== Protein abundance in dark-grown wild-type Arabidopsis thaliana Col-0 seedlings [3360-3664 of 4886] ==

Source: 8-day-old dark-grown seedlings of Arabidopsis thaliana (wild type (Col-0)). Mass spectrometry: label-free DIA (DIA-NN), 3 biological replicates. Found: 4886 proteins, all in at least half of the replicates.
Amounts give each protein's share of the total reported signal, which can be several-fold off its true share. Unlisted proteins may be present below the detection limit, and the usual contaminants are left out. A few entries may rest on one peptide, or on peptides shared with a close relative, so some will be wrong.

AHL14 (AT-hook motif nuclear-localized protein 14): 22 ppm; PEX19-2/PEX19-1 (Peroxisome biogenesis protein 19-2): 22 ppm; BUB3.1 (Mitotic checkpoint protein BUB3.1): 22 ppm; At1g67325 (RanBP2-type zinc finger protein At1g67325): 22 ppm; CTN (Splicing factor Cactin): 22 ppm; ARAD1 (Probable arabinosyltransferase ARAD1): 22 ppm; NUDT11 (Nudix hydrolase 11): 22 ppm; At1g75140 (Uncharacterized membrane protein At1g75140): 22 ppm; PLT5 (Polyol transporter 5): 22 ppm; MFT (Protein MOTHER of FT and TFL1): 22 ppm; PYL2 (Abscisic acid receptor PYL2): 21 ppm; DMR6 (Protein DOWNY MILDEW RESISTANCE 6): 21 ppm; FEY (Dehydrogenase/reductase SDR family member FEY): 21 ppm.
PRA1F2 (PRA1 family protein F2): 21 ppm; LCKB2 (Sphingoid long-chain bases kinase 2, mitochondrial): 21 ppm; RBL3 (RHOMBOID-like protein 3): 21 ppm; D14 (Strigolactone esterase D14): 21 ppm; MRF2 (MA3 DOMAIN-CONTAINING TRANSLATION REGULATORY FACTOR 2): 21 ppm; DJ1C (Protein DJ-1 homolog C): 21 ppm; AIG2LC (AIG2-like protein C): 21 ppm; NUP35 (Nuclear pore complex protein NUP35): 21 ppm; UGT87A1 (UDP-glycosyltransferase 87A1): 21 ppm; CRR7 (Protein CHLORORESPIRATORY REDUCTION 7, chloroplastic): 21 ppm; ENP1 (Bystin): 21 ppm; MIP2 (MAG2-interacting protein 2): 21 ppm; At4g27120 (DDRGK domain-containing protein 1): 21 ppm.
ILL1 (IAA-amino acid hydrolase ILR1-like 1): 21 ppm; At5g59250 (D-xylose-proton symporter-like 3, chloroplastic): 21 ppm; UGT92A1 (UDP-glycosyltransferase 92A1): 21 ppm; AGO2 (Protein argonaute 2): 21 ppm; PAH1 (Phosphatidate phosphatase PAH1): 21 ppm; RPA3A (Replication protein A 14 kDa subunit A): 21 ppm; PER59 (Peroxidase 59): 21 ppm; FIP37 (FKBP12-interacting protein of 37 kDa): 21 ppm; UGT72E1 (UDP-glycosyltransferase 72E1): 21 ppm; BT1 (Adenine nucleotide transporter BT1, chloroplastic/mitochondrial): 21 ppm; DABB1 (Stress-response A/B barrel domain-containing protein DABB1): 21 ppm; POSF21/BZIP29 (Probable transcription factor PosF21): 21 ppm; TIP4-1 (Aquaporin TIP4-1): 21 ppm.
RZ1B (Glycine-rich RNA-binding protein RZ1B): 21 ppm; At5g45950 (GDSL esterase/lipase At5g45950): 21 ppm; HIPP33 (Heavy metal-associated isoprenylated plant protein 33): 21 ppm; ECP31 (Late embryogenesis abundant protein 32): 21 ppm; PDLP7 (Plasmodesmata-located protein 7): 21 ppm; ISA2 (Isoamylase 2, chloroplastic): 21 ppm; PSAN (Photosystem I reaction center subunit N, chloroplastic): 21 ppm; EREL1 (PX domain-containing protein EREL1): 21 ppm; IPK (Isopentenyl phosphate kinase): 21 ppm; TUN (UDP-glycosyltransferase TURAN): 21 ppm; OFUT15/OFUT2 (O-fucosyltransferase 15): 21 ppm; SNL4/SNL3 (Paired amphipathic helix protein Sin3-like 4): 21 ppm; NUDT26 (Nudix hydrolase 26, chloroplastic): 21 ppm.
At3g20650 (mRNA cap guanine-N(7) methyltransferase 1): 21 ppm; At1g30680 (Twinkle homolog protein, chloroplastic/mitochondrial): 21 ppm; CWINV6 (Beta-fructofuranosidase, insoluble isoenzyme CWINV6): 21 ppm; LAC7 (Laccase-7): 21 ppm; PMEI3 (Pectinesterase inhibitor 3): 21 ppm; SS2 (Starch synthase 2, chloroplastic/amyloplastic): 21 ppm; UBP5 (Ubiquitin carboxyl-terminal hydrolase 5): 21 ppm; IWS1 (Protein IWS1 homolog 1): 21 ppm; CSLA2 (Glucomannan 4-beta-mannosyltransferase 2): 21 ppm; LST8-1 (Target of rapamycin complex subunit LST8-1): 21 ppm; PPD3 (PsbP domain-containing protein 3, chloroplastic): 21 ppm; RRP41L (Exosome complex component RRP41-like): 21 ppm; At3g62790 (NADH dehydrogenase [ubiquinone] iron-sulfur protein 5-B): 21 ppm.
At2g02780 (Probable LRR receptor-like serine/threonine-protein kinase At2g02780): 20 ppm; SKIP16 (F-box protein SKIP16): 20 ppm; STKL2/STKL1 (Transcription factor STKL2): 20 ppm; At4g22420 (Putative F-box protein At4g22420): 20 ppm; ATG7 (Ubiquitin-like modifier-activating enzyme atg7): 20 ppm; RH10 (DEAD-box ATP-dependent RNA helicase 10): 20 ppm; PGR5 (Protein PROTON GRADIENT REGULATION 5, chloroplastic): 20 ppm; TYW1 (S-adenosyl-L-methionine-dependent tRNA 4-demethylwyosine synthase): 20 ppm; ASIL1 (Trihelix transcription factor ASIL1): 20 ppm; At5g63670 (Transcription elongation factor SPT4 homolog 2): 20 ppm; VIP4 (Protein LEO1 homolog): 20 ppm; PU1 (Pullulanase 1, chloroplastic): 20 ppm; TFIIB1/TFIIB2 (Transcription initiation factor IIB-1): 20 ppm.
FC1 (Ferrochelatase-1, chloroplastic/mitochondrial): 20 ppm; APX6 (Putative L-ascorbate peroxidase 6): 20 ppm; ABCB27 (ABC transporter B family member 27): 20 ppm; At1g18980 (Germin-like protein subfamily T member 2): 20 ppm; FIPS5 (FIP1[V]-like protein): 20 ppm; DRT111 (DNA-damage-repair/toleration protein 111): 20 ppm; PIRL3 (Plant intracellular Ras-group-related LRR protein 3): 20 ppm; At1g51820/At1g51860/At1g51890/… (Probable LRR receptor-like serine/threonine-protein kinase At1g51820): 20 ppm; CXE20 (Carboxylesterase 20): 20 ppm; SPPL3 (Signal peptide peptidase-like 3): 20 ppm; LUH (Transcriptional corepressor LEUNIG_HOMOLOG): 20 ppm; BIM2 (Transcription factor BIM2): 20 ppm; At5g01460 (LIMR family protein At5g01460): 20 ppm.
FKBP20-1 (Peptidyl-prolyl cis-trans isomerase FKBP20-1): 20 ppm; ARID4 (AT-rich interactive domain-containing protein 4): 20 ppm; NPC6 (Non-specific phospholipase C6): 20 ppm; IYO (Transcriptional elongation regulator MINIYO): 20 ppm; At3g63550 (Putative RING-type E3 ubiquitin transferase C3H69): 20 ppm; BLI (Protein BLISTER): 20 ppm; At3g58530 (F-box protein At3g58530): 20 ppm; PME61 (Probable pectinesterase/pectinesterase inhibitor 61): 20 ppm; RH24 (DEAD-box ATP-dependent RNA helicase 24): 20 ppm; LAX1 (Auxin transporter-like protein 1): 20 ppm; WIP3 (WPP domain-interacting protein 3): 20 ppm; HRD1A (ERAD-associated E3 ubiquitin-protein ligase HRD1A): 20 ppm; LTPG17 (Non-specific lipid transfer protein GPI-anchored 17): 20 ppm.
TOP1A/TOP1B (DNA topoisomerase 1 alpha): 20 ppm; SRK2D/SRK2I/SRK2E/… (Serine/threonine-protein kinase SRK2D): 20 ppm; CGL160 (Protein CONSERVED ONLY IN THE GREEN LINEAGE 160, chloroplastic): 20 ppm; MLO2 (MLO-like protein 2): 20 ppm; KINUA/KINUB (Kinesin-like protein KIN-UA): 20 ppm; CIPK23 (CBL-interacting protein kinase 23): 20 ppm; At4g34480 (Glucan endo-1,3-beta-glucosidase 7): 20 ppm; PRA1A3 (PRA1 family protein A3): 20 ppm; CYS5 (Cysteine proteinase inhibitor 5): 20 ppm; NRPA2 (DNA-directed RNA polymerase I subunit 2): 20 ppm; ASD2 (Alpha-L-arabinofuranosidase 2): 20 ppm; NAT3 (Nucleobase-ascorbate transporter 3): 20 ppm; MTERF8 (Transcription termination factor MTERF8, chloroplastic): 20 ppm.
At3g19508 (LYR motif-containing protein At3g19508): 20 ppm; VAD1 (Protein VASCULAR ASSOCIATED DEATH 1, chloroplastic): 20 ppm; TATB (Sec-independent protein translocase protein TATB, chloroplastic): 20 ppm; THI1 (Thiamine thiazole synthase, chloroplastic): 20 ppm; At5g18550 (Zinc finger CCCH domain-containing protein 58): 19 ppm; KO (Ent-kaurene oxidase, chloroplastic): 19 ppm; SMU2 (Suppressor of mec-8 and unc-52 protein homolog 2): 19 ppm; GHR1/At5g10020 (LRR receptor-like serine/threonine-protein kinase GHR1): 19 ppm; UGT76C1 (UDP-glycosyltransferase 76C1): 19 ppm; At2g04865 (Protein MAIN-LIKE 2): 19 ppm; JMJ14 (Lysine-specific demethylase JMJ14): 19 ppm; TAF5 (Transcription initiation factor TFIID subunit 5): 19 ppm; At1g66250 (Glucan endo-1,3-beta-glucosidase 2): 19 ppm.
HVA22I (HVA22-like protein i): 19 ppm; DHFS (Dihydrofolate synthetase): 19 ppm; MCD1 (Protein MULTIPLE CHLOROPLAST DIVISION SITE 1): 19 ppm; PME51 (Probable pectinesterase/pectinesterase inhibitor 51): 19 ppm; IDD4 (Protein indeterminate-domain 4, chloroplastic): 19 ppm; UBP9/UBP10 (Ubiquitin carboxyl-terminal hydrolase 9): 19 ppm; BRM (ATP-dependent helicase BRM): 19 ppm; HMGB10 (High mobility group B protein 10): 19 ppm; At3g52210 (mRNA cap guanine-N(7) methyltransferase 2): 19 ppm; CRY1 (Cryptochrome-1): 19 ppm; ZDP (Polynucleotide 3'-phosphatase ZDP): 19 ppm; PLMT (Phosphatidyl-N-methylethanolamine N-methyltransferase): 19 ppm; At1g55660 (F-box/LRR-repeat protein At1g55660): 19 ppm.
AGD3 (ADP-ribosylation factor GTPase-activating protein AGD3): 19 ppm; UPF3 (Regulator of nonsense transcripts UPF3): 19 ppm; NOP2C (rRNA (cytosine-C(5))-methyltransferase NOP2C): 19 ppm; IBR5 (Protein-tyrosine-phosphatase IBR5): 19 ppm; VIP6 (Protein CTR9 homolog): 19 ppm; At1g71900 (Probable magnesium transporter NIPA4): 19 ppm; FY (Flowering time control protein FY): 19 ppm; At3g11230 (Protein yippee-like At3g11230): 19 ppm; LSG1-1/LSG1-2 (GTPase LSG1-1): 19 ppm; At4g27340 (tRNA (guanine(37)-N(1))-methyltransferase 2): 19 ppm; BTAF1 (TATA-binding protein-associated factor BTAF1): 19 ppm; AHL20 (AT-hook motif nuclear-localized protein 20): 19 ppm; At4g07390/At5g59470 (Mannose-P-dolichol utilization defect 1 protein homolog 2): 19 ppm.
M3KE1 (MAP3K epsilon protein kinase 1): 19 ppm; At1g11820/At2g01630 (Glucan endo-1,3-beta-glucosidase 1): 19 ppm; KEA3 (K(+) efflux antiporter 3, chloroplastic): 19 ppm, found in 2 of 3; KIN7K/KIN7D/KIN7C (Kinesin-like protein KIN-7K, chloroplastic): 19 ppm; SMC2-1 (Structural maintenance of chromosomes protein 2-1): 19 ppm; UGT72D1 (UDP-glycosyltransferase 72D1): 19 ppm; EYA (Protein phosphatase EYA): 19 ppm; NOC2 (Nucleolar complex-associated protein 2): 19 ppm; HLP (Large ribosomal subunit protein uL14mz): 19 ppm; ECI1 (Enoyl-CoA delta isomerase 1, peroxisomal): 19 ppm; PAT14 (Probable protein S-acyltransferase 14): 19 ppm; NRT3.1 (High-affinity nitrate transporter 3.1): 19 ppm; At4g11060 (Single-stranded DNA-binding protein, mitochondrial): 19 ppm.
AGP30 (Non-classical arabinogalactan protein 30): 19 ppm; CRYD (Cryptochrome DASH, chloroplastic/mitochondrial): 19 ppm; NUP54 (Nuclear pore complex protein NUP54): 19 ppm; LOG2 (Probable E3 ubiquitin-protein ligase LOG2): 19 ppm; MFDX2 (Adrenodoxin-like protein 2, mitochondrial): 19 ppm; RRP45B (Exosome complex component RRP45B): 18 ppm; CLPF (Clp protease adapter protein ClpF, chloroplastic): 18 ppm; PEX4 (Protein PEROXIN-4): 18 ppm; P4H3 (Probable prolyl 4-hydroxylase 3): 18 ppm; CPSF160 (Cleavage and polyadenylation specificity factor subunit 1): 18 ppm; At1g28150 (UPF0426 protein At1g28150, chloroplastic): 18 ppm; PDF1 (Protodermal factor 1): 18 ppm; MFDX1 (Adrenodoxin-like protein 1, mitochondrial): 18 ppm.
UGT74E1/UGT74E2 (UDP-glycosyltransferase 74E1): 18 ppm; HCC2 (Protein SCO1 homolog 2, mitochondrial): 18 ppm; OCT5 (Organic cation/carnitine transporter 5): 18 ppm; NANA (Aspartic proteinase NANA, chloroplast): 18 ppm; At5g49945 (Uncharacterized protein At5g49945): 18 ppm; At2g47780 (REF/SRPP-like protein At2g47780): 18 ppm; ORRM6 (Organelle RRM domain-containing protein 6, chloroplastic): 18 ppm; SWEET11 (Bidirectional sugar transporter SWEET11): 18 ppm; GC2 (Golgin candidate 2): 18 ppm; NPF6.2 (Protein NRT1/ PTR FAMILY 6.2): 18 ppm; SS4 (Probable starch synthase 4, chloroplastic/amyloplastic): 18 ppm; LOH3 (Ceramide synthase 1 LOH3): 18 ppm; HOS15 (WD40 repeat-containing protein HOS15): 18 ppm.
SHL (Chromatin remodeling protein SHL): 18 ppm; TAA1 (L-tryptophan--pyruvate aminotransferase 1): 18 ppm; ASMT (Acetylserotonin O-methyltransferase): 18 ppm; BZIP18 (bZIP transcription factor 18): 18 ppm; SLP2 (Shewanella-like protein phosphatase 2): 18 ppm; At3g21360 (Clavaminate synthase-like protein At3g21360): 18 ppm; CCB2 (Protein COFACTOR ASSEMBLY OF COMPLEX C SUBUNIT B CCB2, chloroplastic): 18 ppm; SYP52 (Syntaxin-52): 18 ppm; At2g18940 (Pentatricopeptide repeat-containing protein At2g18940, chloroplastic): 18 ppm; CYP21-2/CYP19-4/CYP20-1 (Peptidyl-prolyl cis-trans isomerase CYP21-2): 18 ppm; GNTI (Alpha-1,3-mannosyl-glycoprotein 2-beta-N-acetylglucosaminyltransferase): 18 ppm; FBN5 (Fibrillin-5, chloroplastic): 18 ppm; FOLD1 (Bifunctional protein FolD 1, mitochondrial): 18 ppm.
PRP40C (Pre-mRNA-processing protein 40C): 18 ppm; At5g44450 (Alpha N-terminal protein methyltransferase 1): 18 ppm; ndhM (NAD(P)H-quinone oxidoreductase subunit M, chloroplastic): 18 ppm; GTS1 (WD repeat-containing protein GTS1): 18 ppm; RGTB1 (Geranylgeranyl transferase type-2 subunit beta 1): 18 ppm; PDK ([Pyruvate dehydrogenase (acetyl-transferring)] kinase, mitochondrial): 18 ppm; RPS12 (Small ribosomal subunit protein uS12m): 18 ppm; PANK1 (Pantothenate kinase 1): 18 ppm; APA3 (Aspartic proteinase A3): 18 ppm; FPA (Flowering time control protein FPA): 18 ppm; KU80 (ATP-dependent DNA helicase 2 subunit KU80): 18 ppm; At5g56730 (Zinc protease PQQL-like): 18 ppm; HMGA (HMG-Y-related protein A): 18 ppm.
RNR1 (Ribonuclease II, chloroplastic/mitochondrial): 18 ppm; At4g17280 (Cytochrome b561 and DOMON domain-containing protein At4g17280): 18 ppm; PNSL3 (Photosynthetic NDH subunit of lumenal location 3, chloroplastic): 18 ppm; DGK1 (Diacylglycerol kinase 1): 18 ppm; FAD7 (sn-2 acyl-lipid omega-3 desaturase (ferredoxin), chloroplastic): 18 ppm; SDR1/SDR2b ((+)-neomenthol dehydrogenase): 18 ppm; VPS28-1 (Vacuolar protein sorting-associated protein 28 homolog 1): 18 ppm; NUG2 (Nuclear/nucleolar GTPase 2): 18 ppm; UPL6 (E3 ubiquitin-protein ligase UPL6): 18 ppm; CDC25 (Dual specificity phosphatase Cdc25): 18 ppm; SCL1 (Scarecrow-like protein 1): 18 ppm; EGY1 (Probable zinc metalloprotease EGY1, chloroplastic): 18 ppm; PP2C67 (Probable protein phosphatase 2C 67): 17 ppm.
POL2A (DNA polymerase epsilon catalytic subunit A): 17 ppm; OTU4 (OVARIAN TUMOR DOMAIN-containing deubiquitinating enzyme 4): 17 ppm; PBL2/PBL3/PBL11/… (Probable serine/threonine-protein kinase PBL2): 17 ppm; HMGB7 (High mobility group B protein 7): 17 ppm; At4g20820 (Berberine bridge enzyme-like 18): 17 ppm; SCPL45 (Serine carboxypeptidase-like 45): 17 ppm; PER7 (Peroxidase 7): 17 ppm; CAR1 (Protein C2-DOMAIN ABA-RELATED 1): 17 ppm; GG2 (Guanine nucleotide-binding protein subunit gamma 2): 17 ppm; UPM1 (S-adenosyl-L-methionine-dependent uroporphyrinogen III methyltransferase, chloroplastic): 17 ppm; SEH1 (Protein SEH1): 17 ppm; RWA3/RWA4 (Protein REDUCED WALL ACETYLATION 3): 17 ppm; PAP18 (Purple acid phosphatase 18): 17 ppm.
ADF6 (Actin-depolymerizing factor 6): 17 ppm; At4g20930 (Probable 3-hydroxyisobutyrate dehydrogenase, mitochondrial): 17 ppm; VTE6 (Protein VTE6, chloroplastic): 17 ppm; AHL5 (AT-hook motif nuclear-localized protein 5): 17 ppm; At2g28450 (Zinc finger CCCH domain-containing protein 24): 17 ppm; APR3/APR2 (5'-adenylylsulfate reductase 3, chloroplastic): 17 ppm; SUVH9 (Histone-lysine N-methyltransferase family member SUVH9): 17 ppm; PHOX4/PHOX3 (Protein PHOX4): 17 ppm; WRKY1 (WRKY transcription factor 1): 17 ppm; CBL3 (Calcineurin B-like protein 3): 17 ppm; RBCX2 (Chaperonin-like RbcX protein 2, chloroplastic): 17 ppm; CSU2 (Protein COP1 SUPPRESSOR 2): 17 ppm; NUDT14 (Nudix hydrolase 14, chloroplastic): 17 ppm.
UGT76E9 (UDP-glycosyltransferase 76E9): 17 ppm; CpNIFS3 (Probable L-cysteine desulfhydrase, chloroplastic): 17 ppm; GULLO3 (L-gulonolactone oxidase 3): 17 ppm; ABCB11/ABCB22/ABCB19/… (ABC transporter B family member 11): 17 ppm; STN8 (Serine/threonine-protein kinase STN8, chloroplastic): 17 ppm; BI-1 (Bax inhibitor 1): 17 ppm; PSAL (Photosystem I reaction center subunit XI, chloroplastic): 17 ppm; OBE1 (Protein OBERON 1): 17 ppm; OL3 (Oleosin 14.9 kDa): 17 ppm; TRX9 (Thioredoxin H9): 17 ppm; DWA2 (WD repeat-containing protein DWA2): 17 ppm; At5g35995 (F-box/LRR-repeat protein At5g35995): 17 ppm; AERO2 (Endoplasmic reticulum oxidoreductin-2): 17 ppm.
INH3 (Protein phosphatase 1 regulatory subunit INH3): 17 ppm; RER1C (Protein RER1C): 17 ppm; AHL15 (AT-hook motif nuclear-localized protein 15): 17 ppm; At1g34750 (Probable protein phosphatase 2C 10): 17 ppm; U1A (U1 small nuclear ribonucleoprotein A): 17 ppm; KIN14J (Kinesin-like protein KIN-14J): 17 ppm; PAE5 (Pectin acetylesterase 5): 17 ppm; EDR1 (Serine/threonine-protein kinase EDR1): 17 ppm; WNK1 (Serine/threonine-protein kinase WNK1): 17 ppm; KEG (E3 ubiquitin-protein ligase KEG): 17 ppm; ARAC1/ARAC3/ARAC6 (Rac-like GTP-binding protein ARAC1): 17 ppm; XTH9 (Xyloglucan endotransglucosylase/hydrolase protein 9): 16 ppm; RH29 (Putative DEAD-box ATP-dependent RNA helicase 29): 16 ppm.
JAL42/JAL41 (Jacalin-related lectin 42): 16 ppm; OEP7 (Outer envelope membrane protein 7): 16 ppm; CYP71B2 (Cytochrome P450 71B2): 16 ppm; MEMB11 (Membrin-11): 16 ppm; HCC1 (Protein SCO1 homolog 1, mitochondrial): 16 ppm; FAO4B (Long-chain-alcohol oxidase FAO4B): 16 ppm; NEDD1 (Protein NEDD1): 16 ppm; CDS5 (Phosphatidate cytidylyltransferase 5, chloroplastic): 16 ppm; HMA4 (Putative cadmium/zinc-transporting ATPase HMA4): 16 ppm; PYL4 (Abscisic acid receptor PYL4): 16 ppm; PEX1 (Peroxisomal ATPase PEX1): 16 ppm; SUN2 (SUN domain-containing protein 2): 16 ppm; NPF5.16 (Protein NRT1/ PTR FAMILY 5.16): 16 ppm.
PAP11 (Probable plastid-lipid-associated protein 11, chloroplastic): 16 ppm; SCI1 (Style cell-cycle inhibitor 1): 16 ppm; NHL2 (NDR1/HIN1-like protein 2): 16 ppm; At1g27900 (Probable pre-mRNA-splicing factor ATP-dependent RNA helicase DEAH4): 16 ppm; KRS (Stigma-specific STIG1-like protein 4): 16 ppm; AAK6 (Adenylate kinase isoenzyme 6 homolog): 16 ppm.